== Q3U595, Synaptic plasticity regulator PANTS in Mus musculus ==

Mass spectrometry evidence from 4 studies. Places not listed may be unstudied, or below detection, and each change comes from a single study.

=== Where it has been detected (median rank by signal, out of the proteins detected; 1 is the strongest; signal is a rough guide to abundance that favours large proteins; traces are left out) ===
- brain	#5100 of 7400 (1 study)

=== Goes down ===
- Myc knockout vs control [splenic follicular B cells from mice, sorted and activated in culture with anti-IgM and IL-4 for 24 h]: 2.5x (n=3)
- Pkp2 conditional knockout vs control [right ventricle of mice]: 1.4x (n=5)

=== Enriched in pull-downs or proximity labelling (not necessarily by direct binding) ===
- SSBP1 antibody vs PABPC1 antibody [antibody-guided proximity-labeling pull-downs from mouse RAW264.7 macrophage cells]: 3.1x (n=3)